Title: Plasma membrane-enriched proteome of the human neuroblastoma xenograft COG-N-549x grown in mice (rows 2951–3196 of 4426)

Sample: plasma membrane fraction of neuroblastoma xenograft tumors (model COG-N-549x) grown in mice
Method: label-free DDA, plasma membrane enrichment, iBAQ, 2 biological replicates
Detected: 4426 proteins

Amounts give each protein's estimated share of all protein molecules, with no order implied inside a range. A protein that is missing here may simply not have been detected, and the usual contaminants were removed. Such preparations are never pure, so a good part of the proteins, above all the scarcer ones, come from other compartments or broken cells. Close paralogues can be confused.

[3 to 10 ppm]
gene name,protein,usual location
AAR2,Protein AAR2 homolog,
ABCB7,"Iron-sulfur clusters transporter ABCB7, mitochondrial",mitochondrion
ACAA2,"3-ketoacyl-CoA thiolase, mitochondrial",mitochondrion
ACTR10,Actin-related protein 10,cytoplasm and cytoskeleton
ACVR1,Activin receptor type-1,membrane
ADAM23,Disintegrin and metalloproteinase domain-containing protein 23,cell membrane and secreted
ADAM9,Disintegrin and metalloproteinase domain-containing protein 9,cell membrane and secreted
ADCY9,Adenylate cyclase type 9,cell membrane
ADGRL1,Adhesion G protein-coupled receptor L1,cell membrane and cell projection
ALG3,"Dol-P-Man:Man(5)GlcNAc(2)-PP-Dol alpha-1,3-mannosyltransferase",endoplasmic reticulum
ALG5,Dolichyl-phosphate beta-glucosyltransferase,endoplasmic reticulum
ANKIB1,Ankyrin repeat and IBR domain-containing protein 1,
ANKRD46,Ankyrin repeat domain-containing protein 46,membrane
APLP2,Amyloid beta precursor like protein 2,cell membrane and nucleus
ARFGAP2,ADP-ribosylation factor GTPase-activating protein 2,cytoplasm and Golgi
ARFGEF3,Brefeldin A-inhibited guanine nucleotide-exchange protein 3,cytoplasm and cytoplasmic vesicle
ARFRP1,ADP-ribosylation factor-related protein 1,Golgi
ARMC9,LisH domain-containing protein ARMC9,cytoplasm and cytoskeleton
ARRB1,Beta-arrestin-1,cytoplasm and nucleus
ASIC1,Acid-sensing ion channel 1,cell membrane and postsynaptic cell membrane
ASPSCR1,Tether containing UBX domain for GLUT4,endomembrane system and endoplasmic reticulum
ATAD3B,ATPase family AAA domain-containing protein 3B,mitochondrion
ATAT1,Alpha-tubulin N-acetyltransferase 1,cytoplasm and membrane
ATXN2L,Ataxin-2-like protein,membrane and cytoplasm
B3GALNT1,"UDP-GalNAc:beta-1,3-N-acetylgalactosaminyltransferase 1",Golgi
BAG5,BAG family molecular chaperone regulator 5,
BGN,Biglycan,secreted and extracellular space
C17orf75,Protein Njmu-R1,Golgi and cytoplasmic vesicle
CACNB3,Voltage-dependent L-type calcium channel subunit beta-3,cytoplasm
CD93,Complement component C1q receptor,cell membrane
CDC16,Cell division cycle protein 16 homolog,cytoplasm and cytoskeleton
CDC42EP4,Cdc42 effector protein 4,endomembrane system and cytoplasm
CFB,Complement factor B,secreted and cell surface
CGN,Cingulin,cell junction and tight junction
CHN1,N-chimaerin,
CMAS,N-acylneuraminate cytidylyltransferase,nucleus
CNOT11,CCR4-NOT transcription complex subunit 11,cytoplasm and nucleus
CNOT2,CCR4-NOT transcription complex subunit 2,cytoplasm and nucleus
COG1,Conserved oligomeric Golgi complex subunit 1,Golgi
CP,Ceruloplasmin,secreted
CRACR2A,EF-hand calcium-binding domain-containing protein 4B,cytoplasm and cytoskeleton
CSDE1,Cold shock domain-containing protein E1,cytoplasm and stress granule
CSPG4,Chondroitin sulfate proteoglycan 4,cell membrane and apical cell membrane
CTPS2,CTP synthase 2,
CYP20A1,Cytochrome P450 20A1,membrane
CYP7B1,Cytochrome P450 7B1,endoplasmic reticulum and microsome membrane
DDR1,Epithelial discoidin domain-containing receptor 1,cell membrane and secreted
DHRS13,Dehydrogenase/reductase SDR family member 13,secreted
DHRS7B,Dehydrogenase/reductase SDR family member 7B,endoplasmic reticulum
DISP2,Protein dispatched homolog 2,membrane
DKK3,Dickkopf-related protein 3,secreted
DOCK4,Dedicator of cytokinesis protein 4,cell membrane and cell projection
DPCD,Protein DPCD,
ECH1,"Delta(3,5)-Delta(2,4)-dienoyl-CoA isomerase, mitochondrial",mitochondrion and peroxisome
ECI1,"Enoyl-CoA delta isomerase 1, mitochondrial",mitochondrion
ECT2,Protein ECT2,nucleus and cytoplasm
EFL1,Elongation factor-like GTPase 1,
EFR3B,Protein EFR3 homolog B,cell membrane and cytoplasm
EIF2B2,Translation initiation factor eIF2B subunit beta,cytoplasm and cytosol
EIF2B4,Translation initiation factor eIF2B subunit delta,cytoplasm and cytosol
EXTL2,Exostosin-like 2,endoplasmic reticulum and secreted
FADD,FAS-associated death domain protein,cytoplasm
FBXL20,F-box/LRR-repeat protein 20,cytoplasm
FGD4,"FYVE, RhoGEF and PH domain-containing protein 4",cytoplasm and cytoskeleton
FN1,Fibronectin,secreted and extracellular space
FTSJ3,pre-rRNA 2'-O-ribose RNA methyltransferase FTSJ3,nucleus and nucleolus
FUBP3,Far upstream element-binding protein 3,nucleus
FUT11,GDP-fucose protein O-fucosyltransferase 4,endoplasmic reticulum
G6PD,Glucose-6-phosphate 1-dehydrogenase,cytoplasm and cytosol
GALNT16,Polypeptide N-acetylgalactosaminyltransferase 16,Golgi
GBF1,Golgi-specific brefeldin A-resistance guanine nucleotide exchange factor 1,Golgi and endoplasmic reticulum
GCH1,GTP cyclohydrolase 1,cytoplasm and nucleus
GET4,Golgi to ER traffic protein 4 homolog,cytoplasm and cytosol
GFUS,GDP-L-fucose synthase,
GGA3,ADP-ribosylation factor-binding protein GGA3,Golgi and endosome membrane
GOLGB1,Golgin subfamily B member 1,Golgi
GOT2,"Aspartate aminotransferase, mitochondrial",mitochondrion and cell membrane
GPD1,"Glycerol-3-phosphate dehydrogenase [NAD(+)], cytoplasmic",cytoplasm
GPR158,Metabotropic glycine receptor,cell membrane and postsynaptic cell membrane
GPR22,G-protein coupled receptor 22,cell membrane
GPX4,Phospholipid hydroperoxide glutathione peroxidase GPX4,mitochondrion and cytoplasm
GRIK3,"Glutamate receptor ionotropic, kainate 3",cell membrane and postsynaptic cell membrane
GRIPAP1,GRIP1-associated protein 1,early endosome membrane and recycling endosome membrane
GUK1,Guanylate kinase,photoreceptor inner segment and cytoplasm
GYG2,Glycogenin-2,cytoplasm and nucleus
H1-4,Histone H1.4,nucleus and chromosome
HAND2,Heart- and neural crest derivatives-expressed protein 2,nucleus
HINT3,Adenosine 5'-monophosphoramidase HINT3,cytoplasm and nucleus
HMBS,Porphobilinogen deaminase,cytoplasm and cytosol
HSPA1L,Heat shock 70 kDa protein 1-like,
HYCC1,Hyccin,cytoplasm and cytosol
IDH3B,"Isocitrate dehydrogenase [NAD] subunit beta, mitochondrial",mitochondrion
KCNJ8,ATP-sensitive inward rectifier potassium channel 8,membrane
KIF1A,Kinesin-like protein KIF1A,cytoplasm and cytoskeleton
LIPA,Lysosomal acid lipase/cholesteryl ester hydrolase,lysosome
LLGL1,Lethal(2) giant larvae protein homolog 1,early endosome membrane and Golgi
LPCAT2,Lysophosphatidylcholine acyltransferase 2,endoplasmic reticulum and Golgi
LPCAT4,Lysophospholipid acyltransferase LPCAT4,endoplasmic reticulum
LRRC73,Leucine-rich repeat-containing protein 73,
LRRFIP2,Leucine-rich repeat flightless-interacting protein 2,
LRSAM1,E3 ubiquitin-protein ligase LRSAM1,cytoplasm
LSM12,Protein LSM12,cytoplasm
LSM14A,Protein LSM14 homolog A,cytoplasm and p-body
LTA4H,Leukotriene A-4 hydrolase,cytoplasm
LYAR,Cell growth-regulating nucleolar protein,nucleus and nucleolus
LZIC,Protein LZIC,
MAN1A2,"Mannosyl-oligosaccharide 1,2-alpha-mannosidase IB",Golgi
MANEAL,"Glycoprotein endo-alpha-1,2-mannosidase-like protein",Golgi
MARK2,Serine/threonine-protein kinase MARK2,cell membrane and cytoplasm
MBD3,Methyl-CpG-binding domain protein 3,nucleus and chromosome
MFN1,Mitofusin-1,mitochondrion and cytoplasm
MINDY3,Ubiquitin carboxyl-terminal hydrolase MINDY-3,nucleus
MMS19,MMS19 nucleotide excision repair protein homolog,nucleus and cytoplasm
MPDZ,Multiple PDZ domain protein,cell membrane and apical cell membrane
MRPL10,Large ribosomal subunit protein uL10m,mitochondrion
MRPL46,Large ribosomal subunit protein mL46,mitochondrion
MSI2,RNA-binding protein Musashi homolog 2,cytoplasm
MTMR14,"Phosphatidylinositol-3,5-bisphosphate 3-phosphatase MTMR14",cytoplasm
MTMR9,Myotubularin-related protein 9,cytoplasm and cell projection
MVK,Mevalonate kinase,cytoplasm and peroxisome
MYBBP1A,Myb-binding protein 1A,cytoplasm and nucleus
MYDGF,Myeloid-derived growth factor,secreted and endoplasmic reticulum
MYEF2,Myelin expression factor 2,nucleus
MYH11,Myosin-11,melanosome
NACAD,NAC-alpha domain-containing protein 1,cytoplasm and nucleus
NCAPD2,Condensin complex subunit 1,nucleus and cytoplasm
NEDD4,E3 ubiquitin-protein ligase NEDD4,cytoplasm and nucleus
NIF3L1,NIF3-like protein 1,cytoplasm and nucleus
NIPSNAP2,Protein NipSnap homolog 2,mitochondrion
NLGN2,Neuroligin-2,cell membrane and postsynaptic cell membrane
NLRP2,"NACHT, LRR and PYD domains-containing protein 2",cytoplasm
NME7,Nucleoside diphosphate kinase homolog 7,cytoplasm and cytoskeleton
NOL3,Nucleolar protein 3,nucleus and nucleolus
NOP56,Nucleolar protein 56,nucleus and nucleolus
NPTX2,Neuronal pentraxin-2,secreted
NRBP1,Nuclear receptor-binding protein,cytoplasm and cell cortex
NRDC,Nardilysin,mitochondrion and cell projection
NT5E,5'-nucleotidase,cell membrane
NUP107,Nuclear pore complex protein Nup107,nucleus and nuclear pore complex
NUP214,Nuclear pore complex protein Nup214,nucleus and nuclear pore complex
OCIAD2,OCIA domain-containing protein 2,endosome and mitochondrion
OCRL,Inositol polyphosphate 5-phosphatase OCRL,cytoplasmic vesicle and phagosome membrane
OSBPL11,Oxysterol-binding protein-related protein 11,late endosome membrane and Golgi
PAAF1,Proteasomal ATPase-associated factor 1,
PARP16,Protein mono-ADP-ribosyltransferase PARP16,endoplasmic reticulum
PDE12,"2',5'-phosphodiesterase 12",mitochondrion
PDE4B,"3',5'-cyclic-AMP phosphodiesterase 4B",cytoplasm and cell membrane
PELP1,"Proline-, glutamic acid- and leucine-rich protein 1",nucleus and nucleolus
PENK,Proenkephalin-A,cytoplasmic vesicle and secretory vesicle
PEPD,Xaa-Pro dipeptidase,
PIP4K2A,Phosphatidylinositol 5-phosphate 4-kinase type-2 alpha,cell membrane and nucleus
PIP5K1A,Phosphatidylinositol 4-phosphate 5-kinase type-1 alpha,cell membrane and cytoplasm
PITPNC1,Cytoplasmic phosphatidylinositol transfer protein 1,cytoplasm
PKIA,cAMP-dependent protein kinase inhibitor alpha,
PKMYT1,Membrane-associated tyrosine- and threonine-specific cdc2-inhibitory kinase,endoplasmic reticulum and Golgi
PKP4,Plakophilin-4,cell junction and desmosome
PLCB1,"1-phosphatidylinositol 4,5-bisphosphate phosphodiesterase beta-1",nucleus and cytoplasm
PLCB3,"1-phosphatidylinositol 4,5-bisphosphate phosphodiesterase beta-3",cytoplasm and membrane
PLIN3,Perilipin-3,lipid droplet and endosome membrane
PLPPR4,Phospholipid phosphatase-related protein type 4,postsynaptic density membrane
PLS3,Plastin-3,cytoplasm
PNPLA6,Patatin-like phospholipase domain-containing protein 6,endoplasmic reticulum
POLR2B,DNA-directed RNA polymerase II subunit RPB2,nucleus
POLR2G,DNA-directed RNA polymerase II subunit RPB7,nucleus
PPEF1,Serine/threonine-protein phosphatase with EF-hands 1,
PPP1R9B,Neurabin-2,cytoplasm and cytoskeleton
PPP6R1,Serine/threonine-protein phosphatase 6 regulatory subunit 1,cytoplasm
PREPL,Prolyl endopeptidase-like,cytoplasm and cytosol
PSMD9,26S proteasome non-ATPase regulatory subunit 9,
PTDSS2,Phosphatidylserine synthase 2,endoplasmic reticulum
PTGES2,Prostaglandin E synthase 2,Golgi and cytoplasm
PUDP,Pseudouridine-5'-phosphatase,
PXN,Paxillin,cytoplasm and cytoskeleton
QSOX2,Sulfhydryl oxidase 2,membrane and secreted
RAB13,Ras-related protein Rab-13,cell membrane and cytoplasmic vesicle membrane
RAB3GAP1,Rab3 GTPase-activating protein catalytic subunit,cytoplasm and endoplasmic reticulum
RAB4B,Ras-related protein Rab-4B,cell membrane and early endosome membrane
RAB9A,Ras-related protein Rab-9A,cell membrane and endoplasmic reticulum
RABGGTA,Geranylgeranyl transferase type-2 subunit alpha,
RALGAPA1,Ral GTPase-activating protein subunit alpha-1,cytoplasm and nucleus
RANBP2,E3 SUMO-protein ligase RanBP2,nucleus and nuclear pore complex
RAP1GAP2,Rap1 GTPase-activating protein 2,cytoplasm and perinuclear region
RBM4,RNA-binding protein 4,nucleus and nucleolus
RCC1,Regulator of chromosome condensation,nucleus and chromosome
RELA,Transcription factor p65,nucleus and cytoplasm
RMC1,Regulator of MON1-CCZ1 complex,lysosome and late endosome membrane
RNASET2,Ribonuclease T2,secreted and lysosome
RNMT,mRNA cap guanine-N(7) methyltransferase,nucleus
RPS6KA3,Ribosomal protein S6 kinase alpha-3,nucleus and cytoplasm
RTCA,RNA 3'-terminal phosphate cyclase,nucleus and nucleoplasm
RUNDC3A,RUN domain-containing protein 3A,
SCRN2,Secernin-2,
SCRN3,Secernin-3,
SCYL1,N-terminal kinase-like protein,cytoplasm and cytoskeleton
SEC23IP,SEC23-interacting protein,cytoplasmic vesicle and copii-coated vesicle membrane
SIDT2,SID1 transmembrane family member 2,lysosome and cell membrane
SKIC2,Superkiller complex protein 2,nucleus and cytoplasm
SLC19A1,Reduced folate transporter,cell membrane and apical cell membrane
SLC1A6,Excitatory amino acid transporter 4,cell membrane
SLC35A1,CMP-sialic acid transporter,Golgi
SLC35D3,Solute carrier family 35 member D3,cytoplasmic vesicle and secretory vesicle
SLC37A3,Sugar phosphate exchanger 3,endoplasmic reticulum and lysosome
SLC38A7,Sodium-coupled neutral amino acid transporter 7,lysosome and cell projection
SLC8A1,Sodium/calcium exchanger 1,cell membrane
SMARCD1,SWI/SNF-related matrix-associated actin-dependent regulator of chromatin subfamily D member 1,nucleus
SMC2,Structural maintenance of chromosomes protein 2,nucleus and cytoplasm
SMC3,Structural maintenance of chromosomes protein 3,nucleus and chromosome
SNAP23,Synaptosomal-associated protein 23,cell membrane and synapse
SNX30,Sorting nexin-30,early endosome membrane
SNX7,Sorting nexin-7,early endosome membrane
SOAT1,Sterol O-acyltransferase 1,endoplasmic reticulum
SPAG7,Sperm-associated antigen 7,nucleus
SPC24,Kinetochore protein Spc24,nucleus and chromosome
SPC25,Kinetochore protein Spc25,nucleus and chromosome
SPN,Leukosialin,membrane and cell projection
SQLE,Squalene monooxygenase,microsome membrane and endoplasmic reticulum
SQSTM1,Sequestosome-1,cytoplasmic vesicle and autophagosome
SRSF6,Serine/arginine-rich splicing factor 6,nucleus
STAT1,Signal transducer and activator of transcription 1-alpha/beta,cytoplasm and nucleus
SUMF2,Inactive C-alpha-formylglycine-generating enzyme 2,endoplasmic reticulum
SYN1,Synapsin-1,synapse and Golgi
SYT17,Synaptotagmin-17,membrane
TERF2IP,Telomeric repeat-binding factor 2-interacting protein 1,nucleus and cytoplasm
TMCC3,Transmembrane and coiled-coil domain protein 3,endoplasmic reticulum
TMEM259,Membralin,endoplasmic reticulum
TMOD3,Tropomodulin-3,cytoplasm and cytoskeleton
TMTC3,Protein O-mannosyl-transferase TMTC3,membrane and endoplasmic reticulum
TMTC4,Protein O-mannosyl-transferase TMTC4,membrane and endoplasmic reticulum
TNNI2,"Troponin I, fast skeletal muscle",
TOP2B,DNA topoisomerase 2-beta,nucleus and nucleolus
TRAPPC2L,Trafficking protein particle complex subunit 2-like protein,cytoplasm and perinuclear region
TRIO,Triple functional domain protein,cytoplasm and cell projection
TSC2,Tuberin,lysosome and cytoplasm
TXN2,"Thioredoxin, mitochondrial",mitochondrion
UBE4B,Ubiquitin conjugation factor E4 B,cytoplasm and nucleus
UBL7,Ubiquitin-like protein 7,
ULK3,Serine/threonine-protein kinase ULK3,cytoplasm
UNC45A,Protein unc-45 homolog A,cytoplasm and perinuclear region
USE1,Vesicle transport protein USE1,endoplasmic reticulum
USP11,Ubiquitin carboxyl-terminal hydrolase 11,nucleus and cytoplasm
UXS1,UDP-glucuronic acid decarboxylase 1,Golgi
VIPAS39,Spermatogenesis-defective protein 39 homolog,cytoplasm and cytoplasmic vesicle
VTI1A,Vesicle transport through interaction with t-SNAREs homolog 1A,cytoplasmic vesicle and Golgi
WASHC4,WASH complex subunit 4,early endosome
WDR37,WD repeat-containing protein 37,cytoplasm and nucleus
WNK1,Serine/threonine-protein kinase WNK1,cytoplasm and nucleus